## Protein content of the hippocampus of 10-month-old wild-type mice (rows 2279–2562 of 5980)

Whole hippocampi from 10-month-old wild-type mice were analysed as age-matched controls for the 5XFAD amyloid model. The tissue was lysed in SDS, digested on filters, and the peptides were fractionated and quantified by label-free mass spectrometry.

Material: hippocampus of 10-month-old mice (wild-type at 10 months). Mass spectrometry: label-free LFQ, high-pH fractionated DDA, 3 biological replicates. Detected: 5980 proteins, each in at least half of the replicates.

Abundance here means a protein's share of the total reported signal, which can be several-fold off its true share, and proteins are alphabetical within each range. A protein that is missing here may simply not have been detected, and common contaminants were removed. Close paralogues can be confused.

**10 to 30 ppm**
{"symbol": "Aacs", "accession": "Q9D2R0", "description": "Acetoacetyl-CoA synthetase"}
{"symbol": "Abcd3", "accession": "P55096", "description": "ATP-binding cassette sub-family D member 3"}
{"symbol": "Abcf2", "accession": "Q99LE6", "description": "ATP-binding cassette sub-family F member 2"}
{"symbol": "Acap2", "accession": "Q6ZQK5", "description": "Arf-GAP with coiled-coil, ANK repeat and PH domain-containing protein 2"}
{"symbol": "Acox1", "accession": "Q9R0H0", "description": "Peroxisomal acyl-coenzyme A oxidase 1"}
{"symbol": "Acss2", "accession": "Q9QXG4", "description": "Acetyl-coenzyme A synthetase, cytoplasmic"}
{"symbol": "Adcy2", "accession": "Q80TL1", "description": "Adenylate cyclase type 2"}
{"symbol": "Adgrb2", "accession": "Q8CGM1", "description": "Adhesion G protein-coupled receptor B2"}
{"symbol": "Adgrb3", "accession": "Q80ZF8", "description": "Adhesion G protein-coupled receptor B3"}
{"symbol": "Adgrl3", "accession": "Q80TS3", "description": "Adhesion G protein-coupled receptor L3"}
{"symbol": "Adrm1", "accession": "Q9JKV1", "description": "Proteasomal ubiquitin receptor ADRM1"}
{"symbol": "Agpat4", "accession": "Q8K4X7", "description": "1-acyl-sn-glycerol-3-phosphate acyltransferase delta"}
{"symbol": "Aimp2", "accession": "Q8R010", "description": "Aminoacyl tRNA synthase complex-interacting multifunctional protein 2"}
{"symbol": "Ak2", "accession": "Q9WTP6", "description": "Adenylate kinase 2, mitochondrial"}
{"symbol": "Akap12", "accession": "Q9WTQ5", "description": "A-kinase anchor protein 12"}
{"symbol": "Aldh3b1", "accession": "Q80VQ0", "description": "Aldehyde dehydrogenase family 3 member B1"}
{"symbol": "Ank1", "accession": "Q02357", "description": "Ankyrin-1"}
{"symbol": "Ap3m1", "accession": "Q9JKC8", "description": "AP-3 complex subunit mu-1"}
{"symbol": "Apeh", "accession": "Q8R146", "description": "Acylamino-acid-releasing enzyme"}
{"symbol": "Araf", "accession": "P04627", "description": "Serine/threonine-protein kinase A-Raf"}
{"symbol": "Arfgef1", "accession": "G3X9K3", "description": "Brefeldin A-inhibited guanine nucleotide-exchange protein 1"}
{"symbol": "Arhgap21", "accession": "Q6DFV3", "description": "Rho GTPase-activating protein 21"}
{"symbol": "Arhgap26", "accession": "Q6ZQ82", "description": "Rho GTPase-activating protein 26"}
{"symbol": "Arhgef11", "accession": "Q68FM7", "description": "Rho guanine nucleotide exchange factor 11"}
{"symbol": "Armc1", "accession": "Q9D7A8", "description": "Armadillo repeat-containing protein 1"}
{"symbol": "Armt1", "accession": "A6H630", "description": "Damage-control phosphatase ARMT1"}
{"symbol": "Asap2", "accession": "Q3UH27", "description": "Arf-GAP with SH3 domain, ANK repeat and PH domain-containing protein 2"}
{"symbol": "Asphd2", "accession": "Q80VP9", "description": "Aspartate beta-hydroxylase domain-containing protein 2"}
{"symbol": "Atg3", "accession": "Q9CPX6", "description": "Ubiquitin-like-conjugating enzyme ATG3"}
{"symbol": "Atox1", "accession": "O08997", "description": "Copper transport protein ATOX1"}
{"symbol": "Atp13a1", "accession": "Q9EPE9", "description": "Endoplasmic reticulum transmembrane helix translocase"}
{"symbol": "Atxn2l", "accession": "Q7TQH0", "description": "Ataxin-2-like protein"}
{"symbol": "Bag5", "accession": "Q8CI32", "description": "BAG family molecular chaperone regulator 5"}
{"symbol": "Bcl2l13", "accession": "P59017", "description": "Bcl-2-like protein 13"}
{"symbol": "Bcs1l", "accession": "Q9CZP5", "description": "Mitochondrial chaperone BCS1"}
{"symbol": "Bub3", "accession": "Q9WVA3", "description": "Mitotic checkpoint protein BUB3"}
{"symbol": "C1qa", "accession": "P98086", "description": "Complement C1q subcomponent subunit A"}
{"symbol": "C2cd5", "accession": "Q7TPS5", "description": "C2 domain-containing protein 5"}
{"symbol": "Ca7", "accession": "Q9ERQ8", "description": "Carbonic anhydrase 7"}
{"symbol": "Cacna1b", "accession": "O55017", "description": "Voltage-dependent N-type calcium channel subunit alpha-1B"}
{"symbol": "Cacnb3", "accession": "P54285", "description": "Voltage-dependent L-type calcium channel subunit beta-3"}
{"symbol": "Calcoco1", "accession": "Q8CGU1", "description": "Calcium-binding and coiled-coil domain-containing protein 1"}
{"symbol": "Calu", "accession": "Q6XLQ8", "description": "Calumenin"}
{"symbol": "Ccdc22", "accession": "Q9JIG7", "description": "Coiled-coil domain-containing protein 22"}
{"symbol": "Ccdc92", "accession": "Q8VDN4", "description": "Coiled-coil domain-containing protein 92"}
{"symbol": "Ccny", "accession": "Q8BGU5", "description": "Cyclin-Y"}
{"symbol": "Ccsap", "accession": "Q8QZT2", "description": "Centriole, cilia and spindle-associated protein"}
{"symbol": "Cdc5l", "accession": "Q6A068", "description": "Cell division cycle 5-like protein"}
{"symbol": "Cdh13", "accession": "Q9WTR5", "description": "Cadherin-13"}
{"symbol": "Cdk14", "accession": "O35495", "description": "Cyclin-dependent kinase 14"}
{"symbol": "Chid1", "accession": "Q922Q9", "description": "Chitinase domain-containing protein 1"}
{"symbol": "Chp1", "accession": "P61022", "description": "Calcineurin B homologous protein 1"}
{"symbol": "Ciapin1", "accession": "Q8WTY4", "description": "Anamorsin"}
{"symbol": "Cit", "accession": "P49025", "description": "Citron Rho-interacting kinase"}
{"symbol": "Clcn3", "accession": "P51791", "description": "H(+)/Cl(-) exchange transporter 3"}
{"symbol": "Cmpk2", "accession": "Q3U5Q7", "description": "UMP-CMP kinase 2, mitochondrial"}
{"symbol": "Cmtm5", "accession": "Q9D6G9", "description": "CKLF-like MARVEL transmembrane domain-containing protein 5"}
{"symbol": "Cnbp", "accession": "P53996", "description": "CCHC-type zinc finger nucleic acid binding protein"}
{"symbol": "Coasy", "accession": "Q9DBL7", "description": "Bifunctional coenzyme A synthase"}
{"symbol": "Comt", "accession": "O88587", "description": "Catechol O-methyltransferase"}
{"symbol": "Comtd1", "accession": "Q8BIG7", "description": "Catechol O-methyltransferase domain-containing protein 1"}
{"symbol": "Cox7c", "accession": "P17665", "description": "Cytochrome c oxidase subunit 7C, mitochondrial"}
{"symbol": "Cpne2", "accession": "P59108", "description": "Copine-2"}
{"symbol": "Cpt1a", "accession": "P97742", "description": "Carnitine O-palmitoyltransferase 1, liver isoform"}
{"symbol": "Crkl", "accession": "P47941", "description": "Crk-like protein"}
{"symbol": "Cryzl1", "accession": "Q921W4", "description": "Quinone oxidoreductase-like protein 1"}
{"symbol": "Csnk1a1", "accession": "Q8BK63", "description": "Casein kinase I isoform alpha"}
{"symbol": "Ctps1", "accession": "P70698", "description": "CTP synthase 1"}
{"symbol": "Ctsa", "accession": "P16675", "description": "Lysosomal protective protein"}
{"symbol": "Cyld", "accession": "Q80TQ2", "description": "Ubiquitin carboxyl-terminal hydrolase CYLD"}
{"symbol": "Cyp2d22", "accession": "Q9JKY7", "description": "Cytochrome P450"}
{"symbol": "cytb", "accession": "B3Y998", "description": "Cytochrome b"}
{"symbol": "Daam2", "accession": "Q80U19", "description": "Disheveled-associated activator of morphogenesis 2"}
{"symbol": "Dad1", "accession": "P61804", "description": "Dolichyl-diphosphooligosaccharide--protein glycosyltransferase subunit DAD1"}
{"symbol": "Ddc", "accession": "O88533", "description": "Aromatic-L-amino-acid decarboxylase"}
{"symbol": "Ddx23", "accession": "D3Z0M9", "description": "Probable ATP-dependent RNA helicase DDX23"}
{"symbol": "Dgkq", "accession": "Q6P5E8", "description": "Diacylglycerol kinase theta"}
{"symbol": "Dnaja4", "accession": "Q9JMC3", "description": "DnaJ homolog subfamily A member 4"}
{"symbol": "Dnajb11", "accession": "Q99KV1", "description": "DnaJ homolog subfamily B member 11"}
{"symbol": "Dock10", "accession": "Q8BZN6", "description": "Dedicator of cytokinesis protein 10"}
{"symbol": "Dync2h1", "accession": "Q45VK7", "description": "Cytoplasmic dynein 2 heavy chain 1"}
{"symbol": "Ech1", "accession": "O35459", "description": "Delta(3,5)-Delta(2,4)-dienoyl-CoA isomerase, mitochondrial"}
{"symbol": "Eif1ax", "accession": "Q8BMJ3", "description": "Eukaryotic translation initiation factor 1A, X-chromosomal"}
{"symbol": "Eif3g", "accession": "Q9Z1D1", "description": "Eukaryotic translation initiation factor 3 subunit G"}
{"symbol": "Eif3m", "accession": "Q99JX4", "description": "Eukaryotic translation initiation factor 3 subunit M"}
{"symbol": "Eif5b", "accession": "Q05D44", "description": "Eukaryotic translation initiation factor 5B"}
{"symbol": "Ewsr1", "accession": "Q61545", "description": "RNA-binding protein EWS"}
{"symbol": "Exoc6b", "accession": "A6H5Z3", "description": "Exocyst complex component 6B"}
{"symbol": "F8a1", "accession": "Q00558", "description": "40-kDa huntingtin-associated protein"}
{"symbol": "Fam114a2", "accession": "Q8VE88", "description": "Protein FAM114A2"}
{"symbol": "Fam120c", "accession": "Q8C3F2", "description": "Constitutive coactivator of PPAR-gamma-like protein 2"}
{"symbol": "Fam136a", "accession": "Q9CR98", "description": "Protein FAM136A"}
{"symbol": "Fam210a", "accession": "Q8BGY7", "description": "Protein FAM210A"}
{"symbol": "Fkbp5", "accession": "Q64378", "description": "Peptidyl-prolyl cis-trans isomerase FKBP5"}
{"symbol": "Flii", "accession": "Q9JJ28", "description": "Protein flightless-1 homolog"}
{"symbol": "Fmnl1", "accession": "Q9JL26", "description": "Formin-like protein 1"}
{"symbol": "Fn3k", "accession": "Q9ER35", "description": "Fructosamine-3-kinase"}
{"symbol": "Folh1", "accession": "O35409", "description": "Glutamate carboxypeptidase 2"}
{"symbol": "Ftsj1", "accession": "Q8CBC7", "description": "tRNA (cytidine(32)/guanosine(34)-2'-O)-methyltransferase"}
{"symbol": "Gatad2b", "accession": "Q8VHR5", "description": "Transcriptional repressor p66-beta"}
{"symbol": "Gde1", "accession": "Q9JL56", "description": "Glycerophosphodiester phosphodiesterase 1"}
{"symbol": "Gfm1", "accession": "Q8K0D5", "description": "Elongation factor G, mitochondrial"}
{"symbol": "Gga1", "accession": "Q8R0H9", "description": "ADP-ribosylation factor-binding protein GGA1"}
{"symbol": "Ggct", "accession": "Q9D7X8", "description": "Gamma-glutamylcyclotransferase"}
{"symbol": "Ghitm", "accession": "Q91VC9", "description": "Growth hormone-inducible transmembrane protein"}
{"symbol": "Gipc1", "accession": "Q9Z0G0", "description": "PDZ domain-containing protein GIPC1"}
{"symbol": "Gmppb", "accession": "Q8BTZ7", "description": "Mannose-1-phosphate guanylyltransferase catalytic subunit beta"}
{"symbol": "Gnb4", "accession": "P29387", "description": "Guanine nucleotide-binding protein subunit beta-4"}
{"symbol": "Golga3", "accession": "P55937", "description": "Golgin subfamily A member 3"}
{"symbol": "Gpr37", "accession": "Q9QY42", "description": "Prosaposin receptor GPR37"}
{"symbol": "Grip1", "accession": "Q925T6", "description": "Glutamate receptor-interacting protein 1"}
{"symbol": "Gstk1", "accession": "Q9DCM2", "description": "Glutathione S-transferase kappa 1"}
{"symbol": "H1-2", "accession": "P15864", "description": "Histone H1.2"}
{"symbol": "Habp4", "accession": "Q9JKS5", "description": "Intracellular hyaluronan-binding protein 4"}
{"symbol": "Hcn2", "accession": "O88703", "description": "Potassium/sodium hyperpolarization-activated cyclic nucleotide-gated channel 2"}
{"symbol": "Hecw2", "accession": "Q6I6G8", "description": "E3 ubiquitin-protein ligase HECW2"}
{"symbol": "Hip1", "accession": "Q8VD75", "description": "Huntingtin-interacting protein 1"}
{"symbol": "Homer3", "accession": "Q99JP6", "description": "Homer protein homolog 3"}
{"symbol": "Hook3", "accession": "Q8BUK6", "description": "Protein Hook homolog 3"}
{"symbol": "Irgq", "accession": "Q8VIM9", "description": "Immunity-related GTPase family Q protein"}
{"symbol": "Itm2b", "accession": "O89051", "description": "Integral membrane protein 2B"}
{"symbol": "Itm2c", "accession": "Q91VK4", "description": "Integral membrane protein 2C"}
{"symbol": "Jam3", "accession": "Q9D8B7", "description": "Junctional adhesion molecule C"}
{"symbol": "Katnb1", "accession": "Q8BG40", "description": "Katanin p80 WD40 repeat-containing subunit B1"}
{"symbol": "Kcnj10", "accession": "Q9JM63", "description": "ATP-sensitive inward rectifier potassium channel 10"}
{"symbol": "Kctd4", "accession": "Q9D7X1", "description": "BTB/POZ domain-containing protein KCTD4"}
{"symbol": "Kif3a", "accession": "P28741", "description": "Kinesin-like protein KIF3A"}
{"symbol": "Kpna4", "accession": "O35343", "description": "Importin subunit alpha-3"}
{"symbol": "Lin7b", "accession": "O88951", "description": "Protein lin-7 homolog B"}
{"symbol": "Lman1", "accession": "Q9D0F3", "description": "Protein ERGIC-53"}
{"symbol": "Lman2", "accession": "Q9DBH5", "description": "Vesicular integral-membrane protein VIP36"}
{"symbol": "Lmo7", "accession": "E9PYF4", "description": "LIM domain only 7"}
{"symbol": "Lmtk3", "accession": "Q5XJV6", "description": "Serine/threonine-protein kinase LMTK3"}
{"symbol": "Lrrc40", "accession": "Q9CRC8", "description": "Leucine-rich repeat-containing protein 40"}
{"symbol": "Luc7l2", "accession": "Q7TNC4", "description": "Putative RNA-binding protein Luc7-like 2"}
{"symbol": "Macroh2a2", "accession": "Q8CCK0", "description": "Core histone macro-H2A.2"}
{"symbol": "Magi2", "accession": "Q9WVQ1", "description": "Membrane-associated guanylate kinase, WW and PDZ domain-containing protein 2"}
{"symbol": "Map2k7", "accession": "Q8CE90", "description": "Dual specificity mitogen-activated protein kinase kinase 7"}
{"symbol": "Map4k4", "accession": "B2RUE8", "description": "non-specific serine/threonine protein kinase"}
{"symbol": "Mblac2", "accession": "Q8BL86", "description": "Acyl-coenzyme A thioesterase MBLAC2"}
{"symbol": "Metap2", "accession": "O08663", "description": "Methionine aminopeptidase 2"}
{"symbol": "Micu1", "accession": "Q8VCX5", "description": "Calcium uptake protein 1, mitochondrial"}
{"symbol": "Mocs3", "accession": "A2BDX3", "description": "Adenylyltransferase and sulfurtransferase MOCS3"}
{"symbol": "Mprip", "accession": "Q5SWZ5", "description": "Myosin phosphatase Rho-interacting protein"}
{"symbol": "Mras", "accession": "O08989", "description": "Ras-related protein M-Ras"}
{"symbol": "Mrtfb", "accession": "P59759", "description": "Myocardin-related transcription factor B"}
{"symbol": "mt-Nd2", "accession": "P03893", "description": "NADH-ubiquinone oxidoreductase chain 2"}
{"symbol": "mt-Nd3", "accession": "P03899", "description": "NADH-ubiquinone oxidoreductase chain 3"}
{"symbol": "Mta1", "accession": "M1VHG6", "description": "Metastasis-associated protein MTA1 isoform 11"}
{"symbol": "Mta2", "accession": "Q9R190", "description": "Metastasis-associated protein MTA2"}
{"symbol": "Mtfp1", "accession": "Q9CRB8", "description": "Mitochondrial fission process protein 1"}
{"symbol": "Mtmr9", "accession": "Q9Z2D0", "description": "Myotubularin-related protein 9"}
{"symbol": "Nagk", "accession": "Q9QZ08", "description": "N-acetyl-D-glucosamine kinase"}
{"symbol": "Nans", "accession": "Q99J77", "description": "N-acetylneuraminate-9-phosphate synthase"}
{"symbol": "Nck2", "accession": "O55033", "description": "Cytoplasmic protein NCK2"}
{"symbol": "Ncln", "accession": "Q8VCM8", "description": "BOS complex subunit NCLN"}
{"symbol": "Nhsl2", "accession": "B1AXH1", "description": "NHS-like protein 2"}
{"symbol": "Nmt2", "accession": "O70311", "description": "Glycylpeptide N-tetradecanoyltransferase 2"}
{"symbol": "Nrbp2", "accession": "Q91V36", "description": "Nuclear receptor-binding protein 2"}
{"symbol": "Nrdc", "accession": "Q8BHG1", "description": "Nardilysin"}
{"symbol": "Nrxn2", "accession": "E9Q7X7", "description": "Neurexin-2"}
{"symbol": "Nsdhl", "accession": "Q9R1J0", "description": "Sterol-4-alpha-carboxylate 3-dehydrogenase, decarboxylating"}
{"symbol": "Nsmf", "accession": "Q99NF2", "description": "NMDA receptor synaptonuclear signaling and neuronal migration factor"}
{"symbol": "Ntng2", "accession": "Q8R4F1", "description": "Netrin-G2"}
{"symbol": "Nudcd3", "accession": "Q8R1N4", "description": "NudC domain-containing protein 3"}
{"symbol": "Nuf2", "accession": "Q99P69", "description": "Kinetochore protein Nuf2"}
{"symbol": "Osbpl6", "accession": "Q8BXR9", "description": "Oxysterol-binding protein-related protein 6"}
{"symbol": "P2ry12", "accession": "Q9CPV9", "description": "P2Y purinoceptor 12"}
{"symbol": "Pak3", "accession": "Q61036", "description": "Serine/threonine-protein kinase PAK 3"}
{"symbol": "Pde4b", "accession": "Q8VBU5", "description": "Phosphodiesterase"}
{"symbol": "Pdlim5", "accession": "Q8CI51", "description": "PDZ and LIM domain protein 5"}
{"symbol": "Pdpr", "accession": "Q7TSQ8", "description": "Pyruvate dehydrogenase phosphatase regulatory subunit, mitochondrial"}
{"symbol": "Pdxdc1", "accession": "Q99K01", "description": "Pyridoxal-dependent decarboxylase domain-containing protein 1"}
{"symbol": "Pfdn2", "accession": "O70591", "description": "Prefoldin subunit 2"}
{"symbol": "Pfdn5", "accession": "Q9WU28", "description": "Prefoldin subunit 5"}
{"symbol": "Pgm3", "accession": "Q9CYR6", "description": "Phosphoacetylglucosamine mutase"}
{"symbol": "Phaf1", "accession": "Q922R1", "description": "Phagosome assembly factor 1"}
{"symbol": "Plcg1", "accession": "Q62077", "description": "1-phosphatidylinositol 4,5-bisphosphate phosphodiesterase gamma-1"}
{"symbol": "Plin3", "accession": "Q9DBG5", "description": "Perilipin-3"}
{"symbol": "Pmpcb", "accession": "Q9CXT8", "description": "Mitochondrial-processing peptidase subunit beta"}
{"symbol": "Pnpt1", "accession": "Q8K1R3", "description": "Polyribonucleotide nucleotidyltransferase 1, mitochondrial"}
{"symbol": "Ppfia4", "accession": "B8QI36", "description": "Liprin-alpha 4"}
{"symbol": "Ppp6r3", "accession": "Q922D4", "description": "Serine/threonine-protein phosphatase 6 regulatory subunit 3"}
{"symbol": "Praf2", "accession": "Q9JIG8", "description": "PRA1 family protein 2"}
{"symbol": "Preb", "accession": "Q9WUQ2", "description": "Guanine nucleotide-exchange factor SEC12"}
{"symbol": "Prex1", "accession": "Q69ZK0", "description": "Phosphatidylinositol 3,4,5-trisphosphate-dependent Rac exchanger 1 protein"}
{"symbol": "Prkaa1", "accession": "Q5EG47", "description": "5'-AMP-activated protein kinase catalytic subunit alpha-1"}
{"symbol": "Prkar1b", "accession": "P12849", "description": "cAMP-dependent protein kinase type I-beta regulatory subunit"}
{"symbol": "Prkcd", "accession": "P28867", "description": "Protein kinase C delta type"}
{"symbol": "Prmt8", "accession": "Q6PAK3", "description": "Protein arginine N-methyltransferase 8"}
{"symbol": "Prpsap1", "accession": "Q9D0M1", "description": "Phosphoribosyl pyrophosphate synthase-associated protein 1"}
{"symbol": "Prr36", "accession": "Q6NVE5", "description": "cDNA sequence BC068157"}
{"symbol": "Prrc2a", "accession": "Q7TSC1", "description": "Protein PRRC2A"}
{"symbol": "Prune1", "accession": "Q8BIW1", "description": "Exopolyphosphatase PRUNE1"}
{"symbol": "Ptgds", "accession": "O09114", "description": "Prostaglandin-H2 D-isomerase"}
{"symbol": "Ptp4a2", "accession": "O70274", "description": "Protein tyrosine phosphatase type IVA 2"}
{"symbol": "Ptprn2", "accession": "P80560", "description": "Receptor-type tyrosine-protein phosphatase N2"}
{"symbol": "Qki", "accession": "Q9QYS9", "description": "KH domain-containing RNA-binding protein QKI"}
{"symbol": "Rab11fip2", "accession": "G3XA57", "description": "Rab11 family-interacting protein 2"}
{"symbol": "Rab23", "accession": "P35288", "description": "Ras-related protein Rab-23"}
{"symbol": "Rab31", "accession": "Q921E2", "description": "Ras-related protein Rab-31"}
{"symbol": "Ralgapa1", "accession": "B7ZNA3", "description": "Garnl1 protein"}
{"symbol": "Ranbp3", "accession": "Q9CT10", "description": "Ran-binding protein 3"}
{"symbol": "Rasa1", "accession": "E9PYG6", "description": "Ras GTPase-activating protein 1"}
{"symbol": "Rasgrp1", "accession": "Q9Z1S3", "description": "RAS guanyl-releasing protein 1"}
{"symbol": "Rdh11", "accession": "Q9QYF1", "description": "Retinol dehydrogenase 11"}
{"symbol": "Rftn2", "accession": "Q8CHX7", "description": "Raftlin-2"}
{"symbol": "Rnf214", "accession": "Q8BFU3", "description": "RING finger protein 214"}
{"symbol": "Rpl29", "accession": "P47915", "description": "Large ribosomal subunit protein eL29"}
{"symbol": "Rraga", "accession": "Q80X95", "description": "Ras-related GTP-binding protein A"}
{"symbol": "Safb", "accession": "D3YXK2", "description": "Scaffold attachment factor B1"}
{"symbol": "Sart3", "accession": "Q9JLI8", "description": "Spliceosome associated factor 3, U4/U6 recycling protein"}
{"symbol": "Scrn3", "accession": "Q3TMH2", "description": "Secernin-3"}
{"symbol": "Scyl2", "accession": "Q8CFE4", "description": "SCY1-like protein 2"}
{"symbol": "Sdk2", "accession": "Q6V4S5", "description": "Protein sidekick-2"}
{"symbol": "Sec13", "accession": "Q9D1M0", "description": "Protein SEC13 homolog"}
{"symbol": "Sec23ip", "accession": "Q6NZC7", "description": "SEC23-interacting protein"}
{"symbol": "Sec24b", "accession": "Q80ZX0", "description": "SEC24 homolog B, COPII coat complex component"}
{"symbol": "Sez6l", "accession": "Q6P1D5", "description": "Seizure 6-like protein"}
{"symbol": "Sez6l2", "accession": "Q4V9Z5", "description": "Seizure 6-like protein 2"}
{"symbol": "Sf3a3", "accession": "Q9D554", "description": "Splicing factor 3A subunit 3"}
{"symbol": "Sgsm1", "accession": "Q8BPQ7", "description": "Small G protein signaling modulator 1"}
{"symbol": "Sgtb", "accession": "Q8VD33", "description": "Small glutamine-rich tetratricopeptide repeat-containing protein beta"}
{"symbol": "Sh3glb1", "accession": "Q9JK48", "description": "Endophilin-B1"}
{"symbol": "Shmt2", "accession": "Q9CZN7", "description": "Serine hydroxymethyltransferase, mitochondrial"}
{"symbol": "Sipa1l3", "accession": "G3X9J0", "description": "Signal-induced proliferation-associated 1-like protein 3"}
{"symbol": "Slc16a1", "accession": "P53986", "description": "Monocarboxylate transporter 1"}
{"symbol": "Slc27a1", "accession": "Q60714", "description": "Long-chain fatty acid transport protein 1"}
{"symbol": "Slc30a7", "accession": "Q9JKN1", "description": "Zinc transporter 7"}
{"symbol": "Slc7a8", "accession": "Q9QXW9", "description": "Large neutral amino acids transporter small subunit 2"}
{"symbol": "Slc9a1", "accession": "Q61165", "description": "Sodium/hydrogen exchanger 1"}
{"symbol": "Smarcc2", "accession": "Q6PDG5", "description": "SWI/SNF complex subunit SMARCC2"}
{"symbol": "Smc1a", "accession": "Q9CU62", "description": "Structural maintenance of chromosomes protein 1A"}
{"symbol": "Smc4", "accession": "Q8CG47", "description": "Structural maintenance of chromosomes protein 4"}
{"symbol": "Snrpa", "accession": "Q62189", "description": "U1 small nuclear ribonucleoprotein A"}
{"symbol": "Snrpa1", "accession": "P57784", "description": "U2 small nuclear ribonucleoprotein A'"}
{"symbol": "Snrpe", "accession": "P62305", "description": "Small nuclear ribonucleoprotein E"}
{"symbol": "Sos1", "accession": "Q62245", "description": "Son of sevenless homolog 1"}
{"symbol": "Sqstm1", "accession": "Q64337", "description": "Sequestosome-1"}
{"symbol": "Srp54", "accession": "P14576", "description": "Signal recognition particle subunit SRP54"}
{"symbol": "Srp68", "accession": "Q8BMA6", "description": "Signal recognition particle subunit SRP68"}
{"symbol": "Srsf6", "accession": "Q3TWW8", "description": "Serine/arginine-rich splicing factor 6"}
{"symbol": "Stim2", "accession": "P83093", "description": "Stromal interaction molecule 2"}
{"symbol": "Stk25", "accession": "Q9Z2W1", "description": "Serine/threonine-protein kinase 25"}
{"symbol": "Stt3a", "accession": "Q3U9H4", "description": "Dolichyl-diphosphooligosaccharide--protein glycosyltransferase subunit STT3A"}
{"symbol": "Stxbp3", "accession": "Q60770", "description": "Syntaxin-binding protein 3"}
{"symbol": "Surf4", "accession": "Q64310", "description": "Surfeit locus protein 4"}
{"symbol": "Svip", "accession": "Q3UZP4", "description": "Small VCP/p97-interacting protein"}
{"symbol": "Tbc1d9b", "accession": "Q5SVR0", "description": "TBC1 domain family member 9B"}
{"symbol": "Tceal3", "accession": "Q8R0A5", "description": "Transcription elongation factor A protein-like 3"}
{"symbol": "Tenm4", "accession": "Q3UHK6", "description": "Teneurin-4"}
{"symbol": "Tgm2", "accession": "P21981", "description": "Protein-glutamine gamma-glutamyltransferase 2"}
{"symbol": "Them6", "accession": "Q80ZW2", "description": "Protein THEM6"}
{"symbol": "Thrap3", "accession": "Q569Z6", "description": "Thyroid hormone receptor-associated protein 3"}
{"symbol": "Tm9sf2", "accession": "P58021", "description": "Transmembrane 9 superfamily member 2"}
{"symbol": "Tm9sf3", "accession": "Q9ET30", "description": "Transmembrane 9 superfamily member 3"}
{"symbol": "Tm9sf4", "accession": "Q8BH24", "description": "Transmembrane 9 superfamily member 4"}
{"symbol": "Tmem121b", "accession": "Q99MX7", "description": "Transmembrane protein 121B"}
{"symbol": "Tmt1a", "accession": "Q5K4Q9", "description": "AAM-B protein"}
{"symbol": "Tmx4", "accession": "Q8C0L0", "description": "Thioredoxin-related transmembrane protein 4"}
{"symbol": "Top1", "accession": "Q04750", "description": "DNA topoisomerase 1"}
{"symbol": "Topbp1", "accession": "Q6ZQF0", "description": "DNA topoisomerase 2-binding protein 1"}
{"symbol": "Tp53bp1", "accession": "P70399", "description": "TP53-binding protein 1"}
{"symbol": "Trappc8", "accession": "Q8BJI6", "description": "TPPC8 first Ig-like domain-containing protein"}
{"symbol": "Trappc9", "accession": "Q3U0M1", "description": "Trafficking protein particle complex subunit 9"}
{"symbol": "Tsfm", "accession": "Q9CZR8", "description": "Elongation factor Ts, mitochondrial"}
{"symbol": "Tsnax", "accession": "Q9QZE7", "description": "Translin-associated protein X"}
{"symbol": "Ttr", "accession": "P07309", "description": "Transthyretin"}
{"symbol": "Txndc5", "accession": "Q91W90", "description": "Thioredoxin domain-containing protein 5"}
{"symbol": "Uap1l1", "accession": "Q3TW96", "description": "UDP-N-acetylhexosamine pyrophosphorylase-like protein 1"}
{"symbol": "Ube4b", "accession": "Q9ES00", "description": "Ubiquitin conjugation factor E4 B"}
{"symbol": "Ufd1", "accession": "P70362", "description": "Ubiquitin recognition factor in ER-associated degradation protein 1"}
{"symbol": "Usp15", "accession": "Q8R5H1", "description": "Ubiquitin carboxyl-terminal hydrolase 15"}
{"symbol": "Usp46", "accession": "P62069", "description": "Ubiquitin carboxyl-terminal hydrolase 46"}
{"symbol": "Vac14", "accession": "Q80WQ2", "description": "Protein VAC14 homolog"}
{"symbol": "Vcam1", "accession": "P29533", "description": "Vascular cell adhesion protein 1"}
{"symbol": "Vps16", "accession": "Q920Q4", "description": "Vacuolar protein sorting-associated protein 16 homolog"}
{"symbol": "Vps26c", "accession": "O35075", "description": "Vacuolar protein sorting-associated protein 26C"}
{"symbol": "Vps33b", "accession": "P59016", "description": "Vacuolar protein sorting-associated protein 33B"}
{"symbol": "Vti1b", "accession": "O88384", "description": "Vesicle transport through interaction with t-SNAREs homolog 1B"}
{"symbol": "Vwa8", "accession": "Q8CC88", "description": "von Willebrand factor A domain-containing protein 8"}
{"symbol": "Wdr20", "accession": "Q3ULP2", "description": "WD repeat-containing protein 20"}
{"symbol": "Wdr54", "accession": "Q9R0D8", "description": "WD repeat-containing protein 54"}
{"symbol": "Zc2hc1a", "accession": "Q8BJH1", "description": "Zinc finger C2HC domain-containing protein 1A"}